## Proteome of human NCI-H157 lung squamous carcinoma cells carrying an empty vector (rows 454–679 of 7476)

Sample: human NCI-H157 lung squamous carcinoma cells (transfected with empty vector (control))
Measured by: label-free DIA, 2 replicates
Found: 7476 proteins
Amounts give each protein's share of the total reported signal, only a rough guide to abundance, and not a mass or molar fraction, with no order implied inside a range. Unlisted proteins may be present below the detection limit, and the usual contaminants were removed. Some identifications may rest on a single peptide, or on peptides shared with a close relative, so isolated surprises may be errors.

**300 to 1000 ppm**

AARS1
ABCF1
ACADM
ACAT2
ACLY
ACTN1
AHSA1
AK1
ALDH9A1
APEX1
ARPC5
ATIC
ATP5F1C
ATP5PO
BANF1
BTF3
CAST
CBX3
CDC123
CDK4
CLTA
CMPK1
CNBP
COPA
COX5A
COX7C
CRYGC
CTPS1
CTTN
DNAJA1
ECHS1
EIF2S2
EIF2S3
EIF3C
EIF3J
EIF4A3
EIF4G1
ELOC
FASN
FKBP4
GART
GATD3B
GLO1
GLRX3
GSPT1
GSTM3
HMGCS1
HNRNPA0
HSD17B4
HTATIP2
ILF3
IPO7
ITGB1
JPT2
KHSRP
LRRC59
LSM3
MAGOH
MAP4
MATR3
MCM5
MGST1
MT-CO2
MYL12B
NDUFA4
PCBD1
PDIA4
PDLIM7
PFKP
PIGT
PNP
PPP1CA
PSMA4
PSME3
RAB1A
RAB35
RANBP1
RBM8A
S100A13
SDHA
SFXN1
SNRNP70
SNRPGP15
SNU13
SRSF11
SYNCRIP
TFRC
TIMM29
TRAP1
TXNDC17
UBE2D3
UBE2N
USP47
VAPA
VARS1

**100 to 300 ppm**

ACAA2
ACAT1
ACP1
ARCN1
ARPC1B
ATP5ME
ATP5MK
ATP5PB
B2M
BAG2
BCAP31
BCLAF1
BOLA2
BRIX1
BUB3
CAP1
CAPN2
CAPRIN1
CBR1
CD44
CD55
CLTB
CMBL
CNN3
CNPY2
COPB2
COPG1
COPZ1
COX6C
COX7A2
CPT1A
CRIP1
DAD1
DDX18
DDX39B
DHX15
DHX57
EFTUD2
EIF1AX
EIF3A
EIF3G
EIF3K
EIF4G2
EIF5B
ELAVL1
ERGIC1
ETFA
FAF2
FEN1
FOLR1
GABARAPL2
GANAB
GCLM
GCN1
GNG5
HADHA
HNRNPAB
HNRNPD
IMPDH2
ITGA5
LGALS3BP
LMAN1
LMNB1
MCM3
MCM6
MGST2
MRPL12
MSH6
MSN
NAT10
NDUFA10
NIBAN2
NNT
NOP56
NOP58
NPEPPS
NUDT5
NUP133
OASL
OLA1
PGP
PGRMC1
PLIN3
PRMT1
PRMT5
PSMC1
PSMC4
PSMC5
PSMD13
PSMD14
PSME2
PTBP2
PTMA
RAB33B
RAB5A
RAB6A
RAD23B
RALY
RBBP4
RCC2
RDX
RHOA
RNH1
RPL37A
RPN2
RUVBL2
SARNP
SARS1
SEC22B
SEC61A1
SF3B3
SLC43A3
SNRPA1
SNRPB
SNRPE
SRM
SRSF6
SRSF9
SURF4
SYPL1
TRMT112
TXNDC12
TXNRD1
U2AF1L5
UBE2K
UBE2M
UFM1
VPS35
WDR77
YARS1
ZNF207